# Staphylococcus aureus JE2 tcyA-evolved strain proteome in Pseudomonas aeruginosa supernatant versus plain TSB [1-163 of 326]

An evolved clone of Staphylococcus aureus JE2 was grown in 70% tryptic soy broth with 30% cell-free spent supernatant of Pseudomonas aeruginosa PAO1, and compared with the same clone in 100% tryptic soy broth. The clone came from 30 days of exposure to this supernatant. It differs from its ancestor only by a frameshift in tcyA, part of the TcyABC L-cystine importer. P. aeruginosa supernatant contains inhibitory compounds such as quinolones, and it is partly spent of nutrients.

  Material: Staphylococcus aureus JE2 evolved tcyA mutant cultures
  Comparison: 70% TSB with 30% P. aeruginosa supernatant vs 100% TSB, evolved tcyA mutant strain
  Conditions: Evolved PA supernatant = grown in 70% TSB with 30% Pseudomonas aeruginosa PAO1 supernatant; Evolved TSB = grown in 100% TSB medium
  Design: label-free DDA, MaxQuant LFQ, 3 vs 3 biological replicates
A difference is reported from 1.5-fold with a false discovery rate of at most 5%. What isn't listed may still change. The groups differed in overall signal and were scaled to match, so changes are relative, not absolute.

Of 1241 proteins compared, 142 were higher and 184 lower in “Evolved PA supernatant” than in “Evolved TSB”.

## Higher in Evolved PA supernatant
  lcl_CP020619.1_prot_ARG45437.1_966 (glycerophosphodiester phosphodiesterase) [53x]
  lcl_CP020619.1_prot_ARG44641.1_117 (oleate hydratase) [40x]
  lcl_CP020619.1_prot_ARG45774.1_1317 (2-oxoglutarate ferredoxin oxidoreductase subunit alpha) [17x]
  lcl_CP020619.1_prot_ARG44596.1_64 (carbamate kinase) [15x]
  lcl_CP020619.1_prot_ARG44600.1_68 (arginine deiminase) [9.7x]
  lcl_CP020619.1_prot_ARG45775.1_1318 (2-oxoacid ferredoxin oxidoreductase) [9.5x]
  lcl_CP020619.1_prot_ARG44597.1_65 (ornithine carbamoyltransferase 1, catabolic) [8.8x]
  lcl_CP020619.1_prot_ARG46703.1_2302 (DNA starvation/stationary phase protection protein) [8.8x]
  lcl_CP020619.1_prot_ARG46958.1_2575 (nitrate reductase subunit alpha) [8.6x]
  lcl_CP020619.1_prot_ARG45655.1_1191 (carbamate kinase 1) [7.3x]
  lcl_CP020619.1_prot_ARG44766.1_253 (hypothetical protein) [7.1x]
  lcl_CP020619.1_prot_ARG47095.1_2725 (lactate dehydrogenase) [6.6x]
  lcl_CP020619.1_prot_ARG44755.1_239 (formate acetyltransferase) [6.4x]
  lcl_CP020619.1_prot_ARG47387.1_2603 (gamma-hemolysin component A) [5.8x]
  lcl_CP020619.1_prot_ARG47196.1_2833 (sulfite reductase) [5.6x]
  lcl_CP020619.1_prot_ARG45654.1_1190 (ornithine carbamoyltransferase) [5.6x]
  lcl_CP020619.1_prot_ARG47340.1_1192 (hypothetical protein) [5.5x]
  lcl_CP020619.1_prot_ARG46239.1_1803 (threonine--tRNA ligase) [5x]
  lcl_CP020619.1_prot_ARG46483.1_2068 (nitric oxide synthase oxygenase) [4.6x]
  lcl_CP020619.1_prot_ARG46957.1_2574 (nitrate reductase subunit beta) [4.5x]
  lcl_CP020619.1_prot_ARG44768.1_255 (nitric oxide dioxygenase) [4.3x]
  lcl_CP020619.1_prot_ARG47122.1_2754 (ATP-dependent Clp protease ATP-binding subunit) [4.1x]
  lcl_CP020619.1_prot_ARG45085.1_589 (FMN-dependent NADH-azoreductase) [3.9x]
  lcl_CP020619.1_prot_ARG45518.1_1049 (GNAT family N-acetyltransferase) [3.9x]
  lcl_CP020619.1_prot_ARG44920.1_416 (alkyl hydroperoxide reductase subunit F) [3.9x]
  lcl_CP020619.1_prot_ARG44921.1_417 (peroxiredoxin) [3.4x]
  lcl_CP020619.1_prot_ARG46324.1_1892 (MarR family transcriptional regulator) [3.4x]
  lcl_CP020619.1_prot_ARG45939.1_1489 (serine/threonine dehydratase) [3.2x]
  lcl_CP020619.1_prot_ARG44547.1_7 (NAD(P)H-hydrate dehydratase) [3.2x]
  lcl_CP020619.1_prot_ARG47094.1_2724 (NAD(P)H-dependent oxidoreductase) [3.1x]
  lcl_CP020619.1_prot_ARG44972.1_473 (hypothetical protein) [3.1x]
  lcl_CP020619.1_prot_ARG47161.1_2797 (dihydroorotate dehydrogenase (quinone)) [3.1x]
  lcl_CP020619.1_prot_ARG45985.1_1538 (ferredoxin) [3x]
  lcl_CP020619.1_prot_ARG44807.1_298 (glycyl-glycine endopeptidase LytM) [2.9x]
  lcl_CP020619.1_prot_ARG46238.1_1802 (gamma-aminobutyrate permease) [2.9x]
  lcl_CP020619.1_prot_ARG44922.1_418 (NADPH-dependent oxidoreductase) [2.9x]
  lcl_CP020619.1_prot_ARG44980.1_481 (cystathionine gamma-synthase) [2.8x]
  lcl_CP020619.1_prot_ARG45940.1_1490 (alanine dehydrogenase) [2.8x]
  lcl_CP020619.1_prot_ARG45095.1_599 (glucosamine-6-phosphate deaminase) [2.8x]
  lcl_CP020619.1_prot_ARG45522.1_1053 (2-succinyl-5-enolpyruvyl-6-hydroxy-3-cyclohexene-1-carboxylate synthase) [2.8x]
  lcl_CP020619.1_prot_ARG46913.1_2526 (multidrug efflux protein) [2.7x]
  lcl_CP020619.1_prot_ARG47177.1_2814 (class I fructose-bisphosphate aldolase) [2.7x]
  lcl_CP020619.1_prot_ARG44939.1_435 (NAD(P)-dependent oxidoreductase) [2.7x]
  lcl_CP020619.1_prot_ARG45084.1_588 (HAD family hydrolase) [2.5x]
  lcl_CP020619.1_prot_ARG45830.1_1375 (catalase) [2.4x]
  lcl_CP020619.1_prot_ARG46845.1_2454 (acyl-CoA dehydrogenase) [2.4x]
  lcl_CP020619.1_prot_ARG46932.1_2549 (thioredoxin reductase) [2.4x]
  lcl_CP020619.1_prot_ARG44993.1_494 (PTS trehalose transporter subunit IIBC) [2.4x]
  lcl_CP020619.1_prot_ARG46395.1_1973 (uroporphyrinogen decarboxylase) [2.4x]
  lcl_CP020619.1_prot_ARG46394.1_1972 (ferrochelatase) [2.4x]
  lcl_CP020619.1_prot_ARG44591.1_57 (alcohol dehydrogenase) [2.3x]
  lcl_CP020619.1_prot_ARG45832.1_1377 (30S ribosomal protein S14) [2.3x]
  lcl_CP020619.1_prot_ARG46751.1_2353 (NADP-dependent oxidoreductase) [2.3x]
  lcl_CP020619.1_prot_ARG46267.1_1833 (universal stress protein UspA) [2.3x]
  lcl_CP020619.1_prot_ARG44789.1_277 (iron-sulfur cluster repair protein ScdA) [2.3x]
  lcl_CP020619.1_prot_ARG45198.1_713 (GNAT family N-acetyltransferase) [2.3x]
  lcl_CP020619.1_prot_ARG44663.1_140 (diacetyl reductase ((S)-acetoin forming)) [2.3x]
  lcl_CP020619.1_prot_ARG45392.1_919 (Fe-S cluster assembly protein SufB) [2.2x]
  lcl_CP020619.1_prot_ARG46769.1_2373 (acetolactate decarboxylase) [2.2x]
  lcl_CP020619.1_prot_ARG46185.1_1747 (LLM class flavin-dependent oxidoreductase) [2.1x]

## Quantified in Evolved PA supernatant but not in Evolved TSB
  lcl_CP020619.1_prot_ARG47057.1_2678 (hypothetical protein) [3/3 replicates]
  lcl_CP020619.1_prot_ARG46671.1_2269 (ATP synthase subunit C) [3/3 replicates]
  lcl_CP020619.1_prot_ARG44756.1_240 (pyruvate formate-lyase-activating enzyme) [3/3 replicates]
  lcl_CP020619.1_prot_ARG47348.1_1511 (zinc metallopeptidase) [3/3 replicates]
  lcl_CP020619.1_prot_ARG45597.1_1131 (protoheme IX farnesyltransferase) [3/3 replicates]
  lcl_CP020619.1_prot_ARG45567.1_1101 (potassium transporter Trk) [3/3 replicates]
  lcl_CP020619.1_prot_ARG45938.1_1488 (amino acid permease) [3/3 replicates]
  lcl_CP020619.1_prot_ARG47077.1_2704 (GntR family transcriptional regulator) [3/3 replicates]
  lcl_CP020619.1_prot_ARG47075.1_2702 (gluconate permease) [3/3 replicates]
  lcl_CP020619.1_prot_ARG46964.1_2581 (formate/nitrite transporter) [3/3 replicates]
  lcl_CP020619.1_prot_ARG47397.1_2758 (hypothetical protein) [3/3 replicates]
  lcl_CP020619.1_prot_ARG46660.1_2258 (hypothetical protein) [3/3 replicates]

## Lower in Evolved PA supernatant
  lcl_CP020619.1_prot_ARG47311.1_252 (nickel ABC transporter substrate-binding protein) [120x]
  lcl_CP020619.1_prot_ARG47225.1_2863 (N-acetylmuramoyl-L-alanine amidase) [73x]
  lcl_CP020619.1_prot_ARG46477.1_2062 (staphopain A) [62x]
  lcl_CP020619.1_prot_ARG45467.1_996 (peptide ABC transporter substrate-binding protein) [49x]
  lcl_CP020619.1_prot_ARG46580.1_2169 (succinyl-diaminopimelate desuccinylase) [40x]
  lcl_CP020619.1_prot_ARG46579.1_2168 (gamma-hemolysin subunit B) [28x]
  lcl_CP020619.1_prot_ARG45647.1_1183 (alpha-hemolysin) [24x]
  lcl_CP020619.1_prot_ARG44613.1_82 (hypothetical protein) [19x]
  lcl_CP020619.1_prot_ARG44816.1_307 (type VII secretion protein EsaA) [17x]
  lcl_CP020619.1_prot_ARG44970.1_471 (phenol-soluble modulin alpha 3 peptide) [16x]
  lcl_CP020619.1_prot_ARG46982.1_2600 (immunoglobulin-binding protein sbi) [13x]
  lcl_CP020619.1_prot_ARG46509.1_2095 (MAP domain-containing protein) [12x]
  lcl_CP020619.1_prot_ARG44894.1_389 (5-methyltetrahydropteroyltriglutamate--homocysteine methyltransferase) [12x]
  lcl_CP020619.1_prot_ARG44573.1_33 (PBP2a family beta-lactam-resistant peptidoglycan transpeptidase MecA) [12x]
  lcl_CP020619.1_prot_ARG45339.1_862 (clumping factor A) [11x]
  lcl_CP020619.1_prot_ARG44635.1_107 (1-phosphatidylinositol phosphodiesterase) [11x]
  lcl_CP020619.1_prot_ARG44912.1_408 (peptidase) [10x]
  lcl_CP020619.1_prot_ARG46858.1_2468 (CHAP domain-containing protein) [8.7x]
  lcl_CP020619.1_prot_ARG45250.1_766 (hypothetical protein) [8.4x]
  lcl_CP020619.1_prot_ARG45667.1_1204 (penicillin-binding protein) [8.3x]
  lcl_CP020619.1_prot_ARG47235.1_2873 (serine-rich adhesin) [8.2x]
  lcl_CP020619.1_prot_ARG44963.1_464 (tandem-type lipoprotein) [7.4x]
  lcl_CP020619.1_prot_ARG46211.1_1773 (rod shape-determining protein MreC) [6.4x]
  lcl_CP020619.1_prot_ARG46403.1_1982 (foldase) [6.2x]
  lcl_CP020619.1_prot_ARG47381.1_2481 (transcriptional regulator) [5.5x]
  lcl_CP020619.1_prot_ARG45670.1_1207 (cell division protein DivIB) [5.3x]
  lcl_CP020619.1_prot_ARG46096.1_1654 (hypothetical protein) [5.2x]
  lcl_CP020619.1_prot_ARG46470.1_2055 (hypothetical protein) [5.1x]
  lcl_CP020619.1_prot_ARG46252.1_1817 (citrate synthase) [5x]
  lcl_CP020619.1_prot_ARG45335.1_858 (DUF5067 domain-containing protein) [4.9x]
  lcl_CP020619.1_prot_ARG46971.1_2588 (protein-disulfide isomerase) [4.8x]
  lcl_CP020619.1_prot_ARG46336.1_1906 (autolysin) [4.8x]
  lcl_CP020619.1_prot_ARG46329.1_1898 (6,7-dimethyl-8-ribityllumazine synthase) [4.7x]
  lcl_CP020619.1_prot_ARG45731.1_1271 (cell wall hydrolase) [4.7x]
  lcl_CP020619.1_prot_ARG46118.1_1676 (penicillin-binding protein) [4.7x]
  lcl_CP020619.1_prot_ARG44612.1_81 (copper-translocating P-type ATPase) [4.5x]
  lcl_CP020619.1_prot_ARG45413.1_940 (D-alanyl-lipoteichoic acid biosynthesis protein DltD) [4.4x]
  lcl_CP020619.1_prot_ARG45845.1_1390 (mechanosensitive ion channel protein MscL) [4.4x]
  lcl_CP020619.1_prot_ARG45369.1_894 (exotoxin) [4.1x]
  lcl_CP020619.1_prot_ARG45341.1_864 (hypothetical protein) [3.8x]
  lcl_CP020619.1_prot_ARG44983.1_484 (ABC transporter substrate-binding protein) [3.7x]
  lcl_CP020619.1_prot_ARG45922.1_1471 (serine protease) [3.7x]
  lcl_CP020619.1_prot_ARG47327.1_656 (ABC transporter substrate-binding protein) [3.5x]
  lcl_CP020619.1_prot_ARG47132.1_2765 (copper resistance protein CopZ) [3.5x]
  lcl_CP020619.1_prot_ARG45265.1_781 (glycine/betaine ABC transporter permease) [3.5x]
  lcl_CP020619.1_prot_ARG45951.1_1501 (penicillin-binding protein 2) [3.5x]
  lcl_CP020619.1_prot_ARG45152.1_667 (hypothetical protein) [3.4x]
  lcl_CP020619.1_prot_ARG47033.1_2654 (hypothetical protein) [3.3x]
  lcl_CP020619.1_prot_ARG45861.1_1408 (regulatory protein MsrR) [3.3x]
  lcl_CP020619.1_prot_ARG44563.1_23 (hypothetical protein) [3.3x]
  lcl_CP020619.1_prot_ARG45382.1_907 (phage capsid protein) [3.3x]
  lcl_CP020619.1_prot_ARG45443.1_972 (signal peptidase IB) [3.3x]
  lcl_CP020619.1_prot_ARG46281.1_1848 (D-3-phosphoglycerate dehydrogenase) [3.2x]
  lcl_CP020619.1_prot_ARG47251.1_2891 (Lipase 1) [3.2x]
  lcl_CP020619.1_prot_ARG47306.1_198 (non-ribosomal peptide synthetase) [3.1x]
  lcl_CP020619.1_prot_ARG46498.1_2084 (hypothetical protein) [3.1x]
  lcl_CP020619.1_prot_ARG44918.1_414 (hypothetical protein) [3.1x]
  lcl_CP020619.1_prot_ARG45182.1_697 (D-alanyl-D-alanine carboxypeptidase) [3x]
  lcl_CP020619.1_prot_ARG47041.1_2662 (nickel ABC transporter, nickel/metallophore periplasmic binding protein) [3x]
  lcl_CP020619.1_prot_ARG46929.1_2545 (hypothetical protein) [3x]
  lcl_CP020619.1_prot_ARG46853.1_2463 (transcriptional regulator) [3x]

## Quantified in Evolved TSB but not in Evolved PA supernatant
  lcl_CP020619.1_prot_ARG46290.1_1857 (iron-regulated surface determinant protein H) [3/3 replicates]
  lcl_CP020619.1_prot_ARG47059.1_2680 (tandem-type lipoprotein) [3/3 replicates]
  lcl_CP020619.1_prot_ARG45526.1_1057 (staphopain B) [3/3 replicates]
  lcl_CP020619.1_prot_ARG47071.1_2698 (fibronectin-binding protein) [3/3 replicates]
  lcl_CP020619.1_prot_ARG44990.1_491 (LysR family transcriptional regulator) [3/3 replicates]
  lcl_CP020619.1_prot_ARG47380.1_2477 (N-acetylmuramoyl-L-alanine amidase) [3/3 replicates]
  lcl_CP020619.1_prot_ARG45992.1_1546 (leucotoxin LukD) [3/3 replicates]
  lcl_CP020619.1_prot_ARG47137.1_2770 (4,4-diaponeurosporenoate glycosyltransferase) [3/3 replicates]
  lcl_CP020619.1_prot_ARG44744.1_228 (maltose ABC transporter substrate-binding protein) [3/3 replicates]
  lcl_CP020619.1_prot_ARG46514.1_2100 (inhibitor) [3/3 replicates]
  lcl_CP020619.1_prot_ARG45993.1_1547 (gamma-hemolysin subunit A) [3/3 replicates]
  lcl_CP020619.1_prot_ARG45944.1_1494 (DUF4889 domain-containing protein) [3/3 replicates]
  lcl_CP020619.1_prot_ARG44711.1_192 (nitrate ABC transporter substrate-binding protein) [3/3 replicates]
  lcl_CP020619.1_prot_ARG47309.1_242 (glycerophosphodiester phosphodiesterase) [3/3 replicates]
  zz_Y-FGCZCont00380_ (P02754 SWISS-PROT:P02754 Beta-lactoglobulin) [3/3 replicates]
  lcl_CP020619.1_prot_ARG44961.1_462 (tandem-type lipoprotein) [3/3 replicates]
  lcl_CP020619.1_prot_ARG46659.1_2257 (single-stranded DNA-binding protein) [3/3 replicates]
  lcl_CP020619.1_prot_ARG46508.1_2094 (MAP domain-containing protein) [3/3 replicates]
  lcl_CP020619.1_prot_ARG45515.1_1046 (ABC transporter substrate-binding protein) [3/3 replicates]
  lcl_CP020619.1_prot_ARG46561.1_2148 (recombinase) [3/3 replicates]
  lcl_CP020619.1_prot_ARG46679.1_2277 (threonylcarbamoyl-AMP synthase) [3/3 replicates]
  lcl_CP020619.1_prot_ARG44759.1_244 (coagulase) [3/3 replicates]
  lcl_CP020619.1_prot_ARG44680.1_157 (phosphonate ABC transporter substrate-binding protein) [3/3 replicates]
  lcl_CP020619.1_prot_ARG46116.1_1674 (5-formyltetrahydrofolate cyclo-ligase) [3/3 replicates]
  lcl_CP020619.1_prot_ARG47072.1_2699 (fibronectin-binding protein A) [3/3 replicates]
  lcl_CP020619.1_prot_ARG46530.1_2117 (hypothetical protein) [3/3 replicates]
  lcl_CP020619.1_prot_ARG46125.1_1683 (Nif3-like dinuclear metal center hexameric protein) [3/3 replicates]
  lcl_CP020619.1_prot_ARG44835.1_327 (hypothetical protein) [3/3 replicates]
  lcl_CP020619.1_prot_ARG44553.1_13 (homoserine acetyltransferase) [3/3 replicates]
  glnQ (glutamine ABC transporter ATP-binding protein) [3/3 replicates]

With supernatant, toxins and surface proteins such as staphopain A, alpha-hemolysin, phenol-soluble modulin alpha 3 and clumping factor A drop, and several nutrient-uptake proteins fall strongly. The nickel and peptide ABC transporter substrate-binding proteins are among them. Oleate hydratase, arginine deiminase pathway enzymes, nitrate reductase subunits, lactate dehydrogenase and formate acetyltransferase rise, consistent with a shift to fermentative, respiration-limited growth. The control is undiluted medium, so nutrient dilution contributes to the contrast.